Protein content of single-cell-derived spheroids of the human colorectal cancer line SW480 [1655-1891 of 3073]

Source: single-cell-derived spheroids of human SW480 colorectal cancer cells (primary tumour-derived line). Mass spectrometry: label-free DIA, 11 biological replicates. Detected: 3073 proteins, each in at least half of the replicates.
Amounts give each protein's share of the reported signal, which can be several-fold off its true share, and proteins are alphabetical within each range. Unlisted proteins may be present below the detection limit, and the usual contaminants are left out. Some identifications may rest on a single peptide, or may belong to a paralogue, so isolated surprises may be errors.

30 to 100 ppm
Gene,Name
AACS,Acetoacetyl-CoA synthetase
ABCD3,ATP-binding cassette sub-family D member 3
ABCF1,ATP-binding cassette sub-family F member 1
ABCF2,ATP-binding cassette sub-family F member 2
ABRACL,Costars family protein ABRACL
ACOX1,Peroxisomal acyl-coenzyme A oxidase 1
ACSL3,Fatty acid CoA ligase Acsl3
AFG3L2,Mitochondrial inner membrane m-AAA protease component AFG3L2
AGFG1,Arf-GAP domain and FG repeat-containing protein 1
AK3,"GTP:AMP phosphotransferase AK3, mitochondrial"
ALKBH5,RNA demethylase ALKBH5
AP1M1,AP-1 complex subunit mu-1
APBA2,Amyloid-beta A4 precursor protein-binding family A member 2
APP,Amyloid-beta precursor protein
APPL1,DCC-interacting protein 13-alpha
ARF6,ADP-ribosylation factor 6
ARFGAP2,ADP-ribosylation factor GTPase-activating protein 2
ARMT1,Damage-control phosphatase ARMT1
ASF1A,Histone chaperone ASF1A
ASNS,Asparagine synthetase [glutamine-hydrolyzing]
ATG4B,Cysteine protease ATG4B
ATL3,Atlastin-3
ATP5IF1,"ATPase inhibitor, mitochondrial"
ATP5MK,"ATP synthase F(0) complex subunit k, mitochondrial"
AURKA,Aurora kinase A
AZGP1,Zinc-alpha-2-glycoprotein
B2M,Beta-2-microglobulin
BCAP31,B-cell receptor-associated protein 31
BCKDHA,"2-oxoisovalerate dehydrogenase subunit alpha, mitochondrial"
BCL2L1,Bcl-2-like protein 1
BROX,BRO1 domain-containing protein BROX
BTAF1,TATA-binding protein-associated factor 172
C12orf57,Protein C10
CARMIL1,F-actin-uncapping protein LRRC16A
CCDC47,PAT complex subunit CCDC47
CD2BP2,CD2 antigen cytoplasmic tail-binding protein 2
CHMP1B,Charged multivesicular body protein 1b
CHMP5,Charged multivesicular body protein 5
CIAO2B,Cytosolic iron-sulfur assembly component 2B
CISD1,CDGSH iron-sulfur domain-containing protein 1
CLPB,Mitochondrial disaggregase
CLPTM1,Putative lipid scramblase CLPTM1
CMBL,Carboxymethylenebutenolidase homolog
COA3,"Cytochrome c oxidase assembly factor 3 homolog, mitochondrial"
COA6,Cytochrome c oxidase assembly factor 6 homolog
COMT,Catechol O-methyltransferase
CRMP1,Dihydropyrimidinase-related protein 1
CTNNA2,Catenin alpha-2
CTSA,Lysosomal protective protein
CUL2,Cullin-2
CUL4A,Cullin-4A
DCPS,m7GpppX diphosphatase
DCTN1,Dynactin subunit 1
DCUN1D1,DCN1-like protein 1
DCUN1D5,DCN1-like protein 5
DDAH2,Putative hydrolase DDAH2
DDI2,Protein DDI1 homolog 2
DDX18,ATP-dependent RNA helicase DDX18
DDX56,Probable ATP-dependent RNA helicase DDX56
DHX29,ATP-dependent RNA helicase DHX29
DNASE2,Deoxyribonuclease-2-alpha
DPF2,Zinc finger protein ubi-d4
DPYSL3,Dihydropyrimidinase-related protein 3
DRG2,Developmentally-regulated GTP-binding protein 2
ECHDC1,Ethylmalonyl-CoA decarboxylase
ECPAS,Proteasome adapter and scaffold protein ECM29
EIF2AK2,"Interferon-induced, double-stranded RNA-activated protein kinase"
EPHX1,Epoxide hydrolase 1
EPS15,Epidermal growth factor receptor substrate 15
ERMP1,Endoplasmic reticulum metallopeptidase 1
EXOSC8,Exosome complex component RRP43
FAM162A,Protein FAM162A
FBXL7,F-box/LRR-repeat protein 7
FKBP9,Peptidyl-prolyl cis-trans isomerase FKBP9
GABARAPL2,Gamma-aminobutyric acid receptor-associated protein-like 2
GALK2,N-acetylgalactosamine kinase
GAPVD1,GTPase-activating protein and VPS9 domain-containing protein 1
GAR1,H/ACA ribonucleoprotein complex subunit 1
GBE1,"1,4-alpha-glucan-branching enzyme"
GCLC,Glutamate--cysteine ligase catalytic subunit
GFUS,GDP-L-fucose synthase
GID8,Glucose-induced degradation protein 8 homolog
GLB1,Beta-galactosidase
GPD2,"Glycerol-3-phosphate dehydrogenase, mitochondrial"
GPHN,Gephyrin
GRWD1,Glutamate-rich WD repeat-containing protein 1
H6PD,GDH/6PGL endoplasmic bifunctional protein
HACD3,Very-long-chain (3R)-3-hydroxyacyl-CoA dehydratase 3
HBS1L,HBS1-like protein
HDGFL2,Hepatoma-derived growth factor-related protein 2
HGD,"Homogentisate 1,2-dioxygenase"
HIBCH,"3-hydroxyisobutyryl-CoA hydrolase, mitochondrial"
HINT2,Adenosine 5'-monophosphoramidase HINT2
HMGCL,"Hydroxymethylglutaryl-CoA lyase, mitochondrial"
HMGN5,High mobility group nucleosome-binding domain-containing protein 5
IRF2BP2,Interferon regulatory factor 2-binding protein 2
ITGB1,Integrin beta-1
IVD,"Isovaleryl-CoA dehydrogenase, mitochondrial"
JSRP1,Junctional sarcoplasmic reticulum protein 1
JUP,Junction plakoglobin
KPNA1,Importin subunit alpha-5
L2HGDH,"L-2-hydroxyglutarate dehydrogenase, mitochondrial"
LAMTOR5,Ragulator complex protein LAMTOR5
LMAN1,Protein ERGIC-53
LSM1,U6 snRNA-associated Sm-like protein LSm1
LSM12,Protein LSM12
LSM14B,Protein LSM14 homolog B
LSM5,U6 snRNA-associated Sm-like protein LSm5
LYN,Tyrosine-protein kinase Lyn
LZIC,Protein LZIC
MARCKS,Myristoylated alanine-rich C-kinase substrate
MED15,Mediator of RNA polymerase II transcription subunit 15
MFAP1,Microfibrillar-associated protein 1
MMAB,Corrinoid adenosyltransferase MMAB
MOB1B/MOB1A,MOB kinase activator 1B
MOGS,Mannosyl-oligosaccharide glucosidase
MRE11,Double-strand break repair protein MRE11
MRPL11,Large ribosomal subunit protein uL11m
MRPL23,Large ribosomal subunit protein uL23m
MRPL40,Large ribosomal subunit protein mL40
MRPL46,Large ribosomal subunit protein mL46
MRPL49,Large ribosomal subunit protein mL49
MRPL53,Large ribosomal subunit protein mL53
MRPS17,Small ribosomal subunit protein uS17m
MRPS9,Small ribosomal subunit protein uS9m
MRTO4,mRNA turnover protein 4 homolog
MTTP,Microsomal triglyceride transfer protein large subunit
NAA10,N-alpha-acetyltransferase 10
NAA50,N-alpha-acetyltransferase 50
NAE1,NEDD8-activating enzyme E1 regulatory subunit
NAT10,RNA cytidine acetyltransferase
NCAPG,Condensin complex subunit 3
NCAPH,Condensin complex subunit 2
NDRG3,Protein NDRG3
NDUFA13,NADH dehydrogenase [ubiquinone] 1 alpha subcomplex subunit 13
NDUFA8,NADH dehydrogenase [ubiquinone] 1 alpha subcomplex subunit 8
NDUFB8,"NADH dehydrogenase [ubiquinone] 1 beta subcomplex subunit 8, mitochondrial"
NDUFS2,"NADH dehydrogenase [ubiquinone] iron-sulfur protein 2, mitochondrial"
NDUFS7,"NADH dehydrogenase [ubiquinone] iron-sulfur protein 7, mitochondrial"
NDUFS8,"NADH dehydrogenase [ubiquinone] iron-sulfur protein 8, mitochondrial"
NIF3L1,NIF3-like protein 1
NIPSNAP1,Protein NipSnap homolog 1
NLE1,Notchless protein homolog 1
NOP2,28S rRNA (cytosine(4447)-C(5))-methyltransferase
NT5C3A,Cytosolic 5'-nucleotidase 3A
NUBP2,Cytosolic Fe-S cluster assembly factor NUBP2
NUDCD2,NudC domain-containing protein 2
NUP133,Nuclear pore complex protein Nup133
NUP210,Nuclear pore membrane glycoprotein 210
NUP43,Nucleoporin Nup43
NUP50,Nuclear pore complex protein Nup50
OGT,UDP-N-acetylglucosamine--peptide N-acetylglucosaminyltransferase 110 kDa subunit
OPA1,"Dynamin-like GTPase OPA1, mitochondrial"
PARVA,Alpha-parvin
PC,"Pyruvate carboxylase, mitochondrial"
PDLIM5,PDZ and LIM domain protein 5
PDS5A,Sister chromatid cohesion protein PDS5 homolog A
PEF1,Peflin
PES1,Pescadillo homolog
PFN2,Profilin-2
PGM1,Phosphoglucomutase-1
PGP,Glycerol-3-phosphate phosphatase
PICALM,Phosphatidylinositol-binding clathrin assembly protein
PITPNA,Phosphatidylinositol transfer protein alpha isoform
PKP2,Plakophilin-2
PKP3,Plakophilin-3
PMPCA,Mitochondrial-processing peptidase subunit alpha
POLDIP2,Polymerase delta-interacting protein 2
POLDIP3,Polymerase delta-interacting protein 3
POLR2A,DNA-directed RNA polymerase II subunit RPB1
POR,NADPH--cytochrome P450 reductase
PPP1R12A,Protein phosphatase 1 regulatory subunit 12A
PPP2R1B,Serine/threonine-protein phosphatase 2A 65 kDa regulatory subunit A beta isoform
PRIM1,DNA primase small subunit
PRPF31,U4/U6 small nuclear ribonucleoprotein Prp31
PRPF4,U4/U6 small nuclear ribonucleoprotein Prp4
PRPF6,Pre-mRNA-processing factor 6
PSMD5,26S proteasome non-ATPase regulatory subunit 5
PSPH,Phosphoserine phosphatase
PTPMT1,Phosphatidylglycerophosphatase and protein-tyrosine phosphatase 1
PTPN1,Tyrosine-protein phosphatase non-receptor type 1
PUS1,Pseudouridylate synthase 1 homolog
RBM10,RNA-binding protein 10
RIDA,2-iminobutanoate/2-iminopropanoate deaminase
RPL32,Large ribosomal subunit protein eL32
SAFB2,Scaffold attachment factor B2
SARS2,"Serine--tRNA ligase, mitochondrial"
SCAF8,SR-related and CTD-associated factor 8
SCFD1,Sec1 family domain-containing protein 1
SDF4,45 kDa calcium-binding protein
SEC11A,Signal peptidase complex catalytic subunit SEC11A
SEC23B,Protein transport protein Sec23B
SEPHS1,"Selenide, water dikinase 1"
SF3B5,Splicing factor 3B subunit 5
SH3GL1,Endophilin-A2
SH3KBP1,SH3 domain-containing kinase-binding protein 1
SHPK,Sedoheptulokinase
SLC25A24,Mitochondrial adenyl nucleotide antiporter SLC25A24
SNRNP40,U5 small nuclear ribonucleoprotein 40 kDa protein
SNX2,Sorting nexin-2
SNX6,Sorting nexin-6
SPIN1,Spindlin-1
SPTLC1,Serine palmitoyltransferase 1
SRI,Sorcin
SRP54,Signal recognition particle subunit SRP54
SRP72,Signal recognition particle subunit SRP72
STAG2,Cohesin subunit SA-2
STT3A,Dolichyl-diphosphooligosaccharide--protein glycosyltransferase subunit STT3A
SUCLG2,"Succinate--CoA ligase [GDP-forming] subunit beta, mitochondrial"
SYK,Tyrosine-protein kinase SYK
SYPL1,Synaptophysin-like protein 1
TBRG4,FAST kinase domain-containing protein 4
THOC3,THO complex subunit 3
THOC6,THO complex subunit 6
TIMM13,Mitochondrial import inner membrane translocase subunit Tim13
TJP2,Tight junction protein 2
TMCO1,Calcium load-activated calcium channel
TMED4,Transmembrane emp24 domain-containing protein 4
TMED7,Transmembrane emp24 domain-containing protein 7
TNC,Tenascin
TNKS1BP1,182 kDa tankyrase-1-binding protein
TOP2A,DNA topoisomerase 2-alpha
TP53I3,Quinone oxidoreductase PIG3
TPD52L1,Tumor protein D53
TRMT11,tRNA (guanine(10)-N(2))-methyltransferase TRMT11
TRMT61A,tRNA (adenine(58)-N(1))-methyltransferase catalytic subunit TRMT61A
TSPO,Translocator protein
TTC1,Tetratricopeptide repeat protein 1
TXN2,"Thioredoxin, mitochondrial"
VPS37B,Vacuolar protein sorting-associated protein 37B
WDR74,WD repeat-containing protein 74
WRNIP1,ATPase WRNIP1
YARS2,"Tyrosine--tRNA ligase, mitochondrial"
YKT6,Synaptobrevin homolog YKT6
YY1,Transcriptional repressor protein YY1
ZC3HAV1,Zinc finger CCCH-type antiviral protein 1
ZMPSTE24,CAAX prenyl protease 1 homolog